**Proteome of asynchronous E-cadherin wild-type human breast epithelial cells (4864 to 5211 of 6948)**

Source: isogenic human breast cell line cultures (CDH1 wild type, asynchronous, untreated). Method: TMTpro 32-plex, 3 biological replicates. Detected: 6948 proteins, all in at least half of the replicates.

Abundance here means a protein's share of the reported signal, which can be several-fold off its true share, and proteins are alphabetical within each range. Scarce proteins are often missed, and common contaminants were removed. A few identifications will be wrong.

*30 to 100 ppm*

| symbol | protein |
| --- | --- |
| AASDHPPT | L-aminoadipate-semialdehyde dehydrogenase-phosphopantetheinyl transferase |
| ABCC5 | ATP-binding cassette sub-family C member 5 |
| ABHD11 | sn-1-specific diacylglycerol lipase ABHD11 |
| ACTR1A | Alpha-centractin |
| ACTR1B | Beta-centractin |
| ACYP1 | Acylphosphatase-1 |
| ADNP2 | Activity-dependent neuroprotector homeobox protein 2 |
| ADPGK | ADP-dependent glucokinase |
| AFAP1L1 | Actin filament-associated protein 1-like 1 |
| AGO1 | Protein argonaute-1 |
| ALAS1 | 5-aminolevulinate synthase, non-specific, mitochondrial |
| ALG9 | Alpha-1,2-mannosyltransferase ALG9 |
| ALKBH8 | tRNA (carboxymethyluridine(34)-5-O)-methyltransferase ALKBH8 |
| ALS2CL | ALS2 C-terminal-like protein |
| ANKRD13D | Ankyrin repeat domain-containing protein 13D |
| ANO10 | Anoctamin-10 |
| ANO6 | Anoctamin-6 |
| AP5B1 | AP-5 complex subunit beta-1 |
| AP5Z1 | AP-5 complex subunit zeta-1 |
| ARHGAP11A | Rho GTPase-activating protein 11A |
| ATF1 | Cyclic AMP-dependent transcription factor ATF-1 |
| ATF7 | Cyclic AMP-dependent transcription factor ATF-7 |
| ATP5MG | ATP synthase F(0) complex subunit g, mitochondrial |
| ATP6V1G1 | V-type proton ATPase subunit G 1 |
| AURKB | Aurora kinase B |
| B2M | Beta-2-microglobulin |
| BAZ2B | Bromodomain adjacent to zinc finger domain protein 2B |
| BDH1 | D-beta-hydroxybutyrate dehydrogenase, mitochondrial |
| BDH2 | Dehydrogenase/reductase SDR family member 6 |
| BLTP3A | Bridge-like lipid transfer protein family member 3A |
| BPHL | Serine hydrolase BPHL |
| C11orf54 | Ester hydrolase C11orf54 |
| C15orf39 | Uncharacterized protein C15orf39 |
| C1orf226 | Uncharacterized protein C1orf226 |
| C2CD2 | C2 domain-containing protein 2 |
| CAPN15 | Calpain-15 |
| CD47 | Leukocyte surface antigen CD47 |
| CDC42BPG | Serine/threonine-protein kinase MRCK gamma |
| CDCA5 | Sororin |
| CDKN1B | Cyclin-dependent kinase inhibitor 1B |
| CDYL | Chromodomain Y-like protein |
| CENPB | Major centromere autoantigen B |
| CENPK | Centromere protein K |
| CEP120 | Centrosomal protein of 120 kDa |
| CFAP20 | Cilia- and flagella-associated protein 20 |
| CFAP97 | Cilia- and flagella-associated protein 97 |
| CGGBP1 | CGG triplet repeat-binding protein 1 |
| CIAO3 | Cytosolic iron-sulfur assembly component 3 |
| CKAP2L | Cytoskeleton-associated protein 2-like |
| CLASRP | CLK4-associating serine/arginine rich protein |
| CNOT11 | CCR4-NOT transcription complex subunit 11 |
| CNOT6L | CCR4-NOT transcription complex subunit 6-like |
| CNOT8 | CCR4-NOT transcription complex subunit 8 |
| CNPY3 | Protein canopy homolog 3 |
| COA7 | Cytochrome c oxidase assembly factor 7 |
| COMMD3 | COMM domain-containing protein 3 |
| COMMD5 | COMM domain-containing protein 5 |
| COMTD1 | Catechol O-methyltransferase domain-containing protein 1 |
| CRTC1 | CREB-regulated transcription coactivator 1 |
| CRTC2 | CREB-regulated transcription coactivator 2 |
| CSRP2 | Cysteine and glycine-rich protein 2 |
| CTNNAL1 | Alpha-catulin |
| CTU2 | Cytoplasmic tRNA 2-thiolation protein 2 |
| CUEDC2 | CUE domain-containing protein 2 |
| CYLD | Ubiquitin carboxyl-terminal hydrolase CYLD |
| D2HGDH | D-2-hydroxyglutarate dehydrogenase, mitochondrial |
| DCP2 | m7GpppN-mRNA hydrolase |
| DDR1 | Epithelial discoidin domain-containing receptor 1 |
| DEGS1 | Sphingolipid delta(4)-desaturase DES1 |
| DHRS3 | Short-chain dehydrogenase/reductase 3 |
| DHX32 | Putative pre-mRNA-splicing factor ATP-dependent RNA helicase DHX32 |
| DMD | Dystrophin |
| DOCK11 | Dedicator of cytokinesis protein 11 |
| DPH5 | Diphthine methyl ester synthase |
| DVL2 | Segment polarity protein dishevelled homolog DVL-2 |
| E2F4 | Transcription factor E2F4 |
| EIF2AK1 | Eukaryotic translation initiation factor 2-alpha kinase 1 |
| ELF2 | ETS-related transcription factor Elf-2 |
| ELL | RNA polymerase II elongation factor ELL |
| ELP5 | Elongator complex protein 5 |
| EMC2 | ER membrane protein complex subunit 2 |
| EMC4 | ER membrane protein complex subunit 4 |
| EPG5 | Ectopic P granules protein 5 homolog |
| ERI3 | ERI1 exoribonuclease 3 |
| ERLEC1 | Endoplasmic reticulum lectin 1 |
| ERVMER34-1 | Endogenous retroviral envelope protein HEMO |
| ESRRA | Steroid hormone receptor ERR1 |
| FAM177A1 | Protein FAM177A1 |
| FAM193A | Protein FAM193A |
| FAM20B | Glycosaminoglycan xylosylkinase |
| FAM83F | Protein FAM83F |
| FAM91A1 | Protein FAM91A1 |
| FAM98C | Protein FAM98C |
| FANCA | Fanconi anemia group A protein |
| FASTKD3 | FAST kinase domain-containing protein 3, mitochondrial |
| FBLN1 | Fibulin-1 |
| FBXO3 | F-box only protein 3 |
| FBXO9 | F-box only protein 9 |
| FDX1 | Adrenodoxin, mitochondrial |
| FDX2 | Ferredoxin-2, mitochondrial |
| FIRRM | FIGNL1-interacting regulator of recombination and mitosis |
| FOXO1 | Forkhead box protein O1 |
| FOXP1 | Forkhead box protein P1 |
| FOXRED1 | FAD-dependent oxidoreductase domain-containing protein 1 |
| FRMD8 | FERM domain-containing protein 8 |
| GAB1 | GRB2-associated-binding protein 1 |
| GAS2L1 | GAS2-like protein 1 |
| GDE1 | Glycerophosphodiester phosphodiesterase 1 |
| GDPD1 | Lysophospholipase D GDPD1 |
| GGPS1 | Geranylgeranyl pyrophosphate synthase |
| GINS1 | DNA replication complex GINS protein PSF1 |
| GJB3 | Gap junction beta-3 protein |
| GNA11 | Guanine nucleotide-binding protein subunit alpha-11 |
| GNA15 | Guanine nucleotide-binding protein subunit alpha-15 |
| GNAI3 | Guanine nucleotide-binding protein G(i) subunit alpha-3 |
| GPAA1 | GPI-anchor transamidase component GPAA1 |
| GPATCH2 | G patch domain-containing protein 2 |
| GPR107 | Protein GPR107 |
| GRIP1 | Glutamate receptor-interacting protein 1 |
| GTF2F2 | General transcription factor IIF subunit 2 |
| GTSE1 | G2 and S phase-expressed protein 1 |
| GUK1 | Guanylate kinase |
| H6PD | GDH/6PGL endoplasmic bifunctional protein |
| HACD3 | Very-long-chain (3R)-3-hydroxyacyl-CoA dehydratase 3 |
| HAUS1 | HAUS augmin-like complex subunit 1 |
| HAUS4 | HAUS augmin-like complex subunit 4 |
| HAUS8 | HAUS augmin-like complex subunit 8 |
| HDHD3 | Haloacid dehalogenase-like hydrolase domain-containing protein 3 |
| HJURP | Holliday junction recognition protein |
| HLA-B | HLA class I histocompatibility antigen, B alpha chain |
| HMG20B | SWI/SNF-related matrix-associated actin-dependent regulator of chromatin subfamily E member 1-related |
| HMGB2 | High mobility group protein B2 |
| HMGXB4 | HMG domain-containing protein 4 |
| HNRNPH2 | Heterogeneous nuclear ribonucleoprotein H2 |
| IFIH1 | Interferon-induced helicase C domain-containing protein 1 |
| IFITM3 | Interferon-induced transmembrane protein 3 |
| IFT27 | Intraflagellar transport protein 27 homolog |
| IGF1R | Insulin-like growth factor 1 receptor |
| ILKAP | Integrin-linked kinase-associated serine/threonine phosphatase 2C |
| ILRUN | Protein ILRUN |
| IMPACT | Protein IMPACT |
| INO80 | Chromatin-remodeling ATPase INO80 |
| INTS9 | Integrator complex subunit 9 |
| IP6K1 | Inositol hexakisphosphate kinase 1 |
| ISOC2 | Isochorismatase domain-containing protein 2 |
| ITFG1 | T-cell immunomodulatory protein |
| JARID2 | Protein Jumonji |
| KCTD14 | BTB/POZ domain-containing protein KCTD14 |
| KCTD21 | BTB/POZ domain-containing protein KCTD21 |
| KCTD9 | BTB/POZ domain-containing protein KCTD9 |
| KGD4 | Alpha-ketoglutarate dehydrogenase component 4 |
| KIRREL1 | Kin of IRRE-like protein 1 |
| KLHL42 | Kelch-like protein 42 |
| L3MBTL2 | Lethal(3)malignant brain tumor-like protein 2 |
| LAMB2 | Laminin subunit beta-2 |
| LCMT1 | Leucine carboxyl methyltransferase 1 |
| LDAH | Lipid droplet-associated hydrolase |
| LIAS | Lipoyl synthase, mitochondrial |
| LIPE | Hormone-sensitive lipase |
| LRRC14 | Leucine-rich repeat-containing protein 14 |
| LRRC8C | Volume-regulated anion channel subunit LRRC8C |
| LYRM7 | Complex III assembly factor LYRM7 |
| MAGI3 | Membrane-associated guanylate kinase, WW and PDZ domain-containing protein 3 |
| MAP3K21 | Mitogen-activated protein kinase kinase kinase 21 |
| MAPKAP1 | Target of rapamycin complex 2 subunit MAPKAP1 |
| MAPRE3 | Microtubule-associated protein RP/EB family member 3 |
| MARF1 | Meiosis regulator and mRNA stability factor 1 |
| MARS2 | Methionine--tRNA ligase, mitochondrial |
| MAST2 | Microtubule-associated serine/threonine-protein kinase 2 |
| MAU2 | MAU2 chromatid cohesion factor homolog |
| MAX | Protein max |
| MBLAC2 | Acyl-coenzyme A thioesterase MBLAC2 |
| MCEE | Methylmalonyl-CoA epimerase, mitochondrial |
| MED20 | Mediator of RNA polymerase II transcription subunit 20 |
| MET | Hepatocyte growth factor receptor |
| METTL2B | tRNA N(3)-cytidine methyltransferase METTL2B |
| MFGE8 | Lactadherin |
| MFSD10 | Major facilitator superfamily domain-containing protein 10 |
| MGAT5 | Alpha-1,6-mannosylglycoprotein 6-beta-N-acetylglucosaminyltransferase A |
| MGMT | Methylated-DNA--protein-cysteine methyltransferase |
| MIB1 | E3 ubiquitin-protein ligase MIB1 |
| MICOS13 | MICOS complex subunit MIC13 |
| MIER2 | Mesoderm induction early response protein 2 |
| MLF2 | Myeloid leukemia factor 2 |
| MMP24OS | Protein MMP24OS |
| MOCS1 | Molybdenum cofactor biosynthesis protein 1 |
| MPP1 | 55 kDa erythrocyte membrane protein |
| MRPL42 | Large ribosomal subunit protein mL42 |
| MRPL49 | Large ribosomal subunit protein mL49 |
| MRPS34 | Small ribosomal subunit protein mS34 |
| MSMO1 | Methylsterol monooxygenase 1 |
| MTG2 | Mitochondrial ribosome-associated GTPase 2 |
| MUC1 | Mucin-1 |
| MUL1 | Mitochondrial ubiquitin ligase activator of NFKB 1 |
| MYDGF | Myeloid-derived growth factor |
| NAB1 | NGFI-A-binding protein 1 |
| NADSYN1 | Glutamine-dependent NAD(+) synthetase |
| NCK2 | Cytoplasmic protein NCK2 |
| NDUFA2 | NADH dehydrogenase [ubiquinone] 1 alpha subcomplex subunit 2 |
| NDUFB8 | NADH dehydrogenase [ubiquinone] 1 beta subcomplex subunit 8, mitochondrial |
| NECTIN1 | Nectin-1 |
| NEK1 | Serine/threonine-protein kinase Nek1 |
| NFAT5 | Nuclear factor of activated T-cells 5 |
| NIP7 | 60S ribosome subunit biogenesis protein NIP7 homolog |
| NKTR | NK-tumor recognition protein |
| NLRX1 | NLR family member X1 |
| NOS1AP | Carboxyl-terminal PDZ ligand of neuronal nitric oxide synthase protein |
| NPEPL1 | Probable aminopeptidase NPEPL1 |
| NPTN | Neuroplastin |
| NQO2 | Ribosyldihydronicotinamide dehydrogenase [quinone] |
| NRAS | GTPase NRas |
| NUDT15 | Nucleotide triphosphate diphosphatase NUDT15 |
| NUP42 | Nucleoporin NUP42 |
| NUSAP1 | Nucleolar and spindle-associated protein 1 |
| OMA1 | Metalloendopeptidase OMA1, mitochondrial |
| PAN2 | PAN2-PAN3 deadenylation complex catalytic subunit PAN2 |
| PDZD2 | PDZ domain-containing protein 2 |
| PHPT1 | 14 kDa phosphohistidine phosphatase |
| PIK3CD | Phosphatidylinositol 4,5-bisphosphate 3-kinase catalytic subunit delta isoform |
| PLA2G15 | Lysosomal phospholipase A and acyltransferase |
| PLD1 | Phospholipase D1 |
| PLEKHG3 | Pleckstrin homology domain-containing family G member 3 |
| POLE4 | DNA polymerase epsilon subunit 4 |
| POLR2M | DNA-directed RNA polymerase II subunit GRINL1A |
| POLR3K | DNA-directed RNA polymerase III subunit RPC10 |
| POMGNT1 | Protein O-linked-mannose beta-1,2-N-acetylglucosaminyltransferase 1 |
| PPOX | Protoporphyrinogen oxidase |
| PPP1R3D | Protein phosphatase 1 regulatory subunit 3D |
| PRDM10 | PR domain zinc finger protein 10 |
| PRIMPOL | DNA-directed primase/polymerase protein |
| PRKAB2 | 5'-AMP-activated protein kinase subunit beta-2 |
| PRKAR1B | cAMP-dependent protein kinase type I-beta regulatory subunit |
| PRMT9 | Protein arginine N-methyltransferase 9 |
| PTEN | Phosphatidylinositol 3,4,5-trisphosphate 3-phosphatase and dual-specificity protein phosphatase PTEN |
| PTGES | Prostaglandin E synthase |
| PYCR1 | Pyrroline-5-carboxylate reductase 1, mitochondrial |
| R3HCC1 | R3H and coiled-coil domain-containing protein 1 |
| RCCD1 | RCC1 domain-containing protein 1 |
| RDH10 | Retinol dehydrogenase 10 |
| RECQL5 | ATP-dependent DNA helicase Q5 |
| RELB | Transcription factor RelB |
| REST | RE1-silencing transcription factor |
| REXO4 | RNA exonuclease 4 |
| RHEB | GTP-binding protein Rheb |
| RHOA | Transforming protein RhoA |
| RMDN2 | Regulator of microtubule dynamics protein 2 |
| RNASET2 | Ribonuclease T2 |
| RNF123 | E3 ubiquitin-protein ligase RNF123 |
| RNF2 | E3 ubiquitin-protein ligase RING2 |
| RP9 | Retinitis pigmentosa 9 protein |
| RPGR | X-linked retinitis pigmentosa GTPase regulator |
| RPS6KB1 | Ribosomal protein S6 kinase beta-1 |
| RPUSD3 | Mitochondrial mRNA pseudouridine synthase RPUSD3 |
| RSPRY1 | RING finger and SPRY domain-containing protein 1 |
| RSRC2 | Arginine/serine-rich coiled-coil protein 2 |
| RXRA | Retinoic acid receptor RXR-alpha |
| S100P | Protein S100-P |
| S100PBP | S100P-binding protein |
| SAPCD2 | Suppressor APC domain-containing protein 2 |
| SCAMP2 | Secretory carrier-associated membrane protein 2 |
| SCNN1G | Epithelial sodium channel subunit gamma |
| SDC4 | Syndecan-4 |
| SERINC1 | Serine incorporator 1 |
| SETD7 | Histone-lysine N-methyltransferase SETD7 |
| SGSH | N-sulphoglucosamine sulphohydrolase |
| SH3PXD2A | SH3 and PX domain-containing protein 2A |
| SIPA1 | Signal-induced proliferation-associated protein 1 |
| SLC12A6 | Solute carrier family 12 member 6 |
| SLC20A2 | Sodium-dependent phosphate transporter 2 |
| SLC25A46 | Mitochondrial outer membrane protein SLC25A46 |
| SLC26A2 | Sulfate transporter |
| SLC27A6 | Long-chain fatty acid transport protein 6 |
| SLC39A6 | Zinc transporter ZIP6 |
| SLC49A4 | Solute carrier family 49 member 4 |
| SMAD2 | Mothers against decapentaplegic homolog 2 |
| SNX33 | Sorting nexin-33 |
| SPCS1 | Signal peptidase complex subunit 1 |
| SPPL2B | Signal peptide peptidase-like 2B |
| SRSF10 | Serine/arginine-rich splicing factor 10 |
| SSR4 | Translocon-associated protein subunit delta |
| STAMBPL1 | AMSH-like protease |
| STARD4 | StAR-related lipid transfer protein 4 |
| STK17A | Serine/threonine-protein kinase 17A |
| SUPT7L | STAGA complex 65 subunit gamma |
| SYNE1 | Nesprin-1 |
| TAF1 | Transcription initiation factor TFIID subunit 1 |
| TAF10 | Transcription initiation factor TFIID subunit 10 |
| TAF12 | Transcription initiation factor TFIID subunit 12 |
| TCP11L1 | T-complex protein 11-like protein 1 |
| TFB1M | Dimethyladenosine transferase 1, mitochondrial |
| TGFBRAP1 | Transforming growth factor-beta receptor-associated protein 1 |
| TIMM29 | Mitochondrial import inner membrane translocase subunit Tim29 |
| TJAP1 | Tight junction-associated protein 1 |
| TLR3 | Toll-like receptor 3 |
| TMEM128 | Transmembrane protein 128 |
| TMEM131 | Transmembrane protein 131 |
| TMEM168 | Transmembrane protein 168 |
| TMEM65 | Transmembrane protein 65 |
| TMLHE | Trimethyllysine dioxygenase, mitochondrial |
| TNFAIP8 | Tumor necrosis factor alpha-induced protein 8 |
| TOMM40L | Mitochondrial import receptor subunit TOM40B |
| TRAF3IP2 | E3 ubiquitin ligase TRAF3IP2 |
| TRAF5 | TNF receptor-associated factor 5 |
| TRAF6 | TNF receptor-associated factor 6 |
| TRAFD1 | TRAF-type zinc finger domain-containing protein 1 |
| TRIM2 | Tripartite motif-containing protein 2 |
| TRIM3 | Tripartite motif-containing protein 3 |
| TRIM4 | E3 ubiquitin-protein ligase TRIM4 |
| TRIM5 | Tripartite motif-containing protein 5 |
| TRIM65 | E3 ubiquitin-protein ligase TRIM65 |
| TRMT12 | tRNA wybutosine-synthesizing protein 2 homolog |
| TRMT2A | tRNA (uracil-5-)-methyltransferase homolog A |
| TTC33 | Tetratricopeptide repeat protein 33 |
| TTC38 | Tetratricopeptide repeat protein 38 |
| TTL | Tubulin--tyrosine ligase |
| TUBGCP4 | Gamma-tubulin complex component 4 |
| TUBGCP5 | Gamma-tubulin complex component 5 |
| TYW1 | S-adenosyl-L-methionine-dependent tRNA 4-demethylwyosine synthase TYW1 |
| TYW5 | tRNA wybutosine-synthesizing protein 5 |
| UBE2B | Ubiquitin-conjugating enzyme E2 B |
| UBE2H | Ubiquitin-conjugating enzyme E2 H |
| UBE2R2 | Ubiquitin-conjugating enzyme E2 R2 |
| UNC13B | Protein unc-13 homolog B |
| USF1 | Upstream stimulatory factor 1 |
| USP11 | Ubiquitin carboxyl-terminal hydrolase 11 |
| USP33 | Ubiquitin carboxyl-terminal hydrolase 33 |
| UTP23 | rRNA-processing protein UTP23 homolog |
| UVRAG | UV radiation resistance-associated gene protein |
| VMP1 | Vacuole membrane protein 1 |
| WASF1 | Actin-binding protein WASF1 |
| WDCP | WD repeat and coiled-coil-containing protein |
| WDR20 | WD repeat-containing protein 20 |
| WDR45B | WD repeat domain phosphoinositide-interacting protein 3 |
| WFS1 | Wolframin |
| XIAP | E3 ubiquitin-protein ligase XIAP |
| ZBTB10 | Zinc finger and BTB domain-containing protein 10 |
| ZBTB38 | Zinc finger and BTB domain-containing protein 38 |
| ZBTB40 | Zinc finger and BTB domain-containing protein 40 |
| ZBTB43 | Zinc finger and BTB domain-containing protein 43 |
| ZCCHC17 | Zinc finger CCHC domain-containing protein 17 |
| ZCRB1 | Zinc finger CCHC-type and RNA-binding motif-containing protein 1 |
| ZFAND1 | AN1-type zinc finger protein 1 |
| ZFP91 | E3 ubiquitin-protein ligase ZFP91 |
| ZMYM1 | Zinc finger MYM-type protein 1 |
| ZNF148 | Zinc finger protein 148 |
| ZNF384 | Zinc finger protein 384 |
| ZNF800 | Zinc finger protein 800 |
| ZRANB3 | DNA annealing helicase and endonuclease ZRANB3 |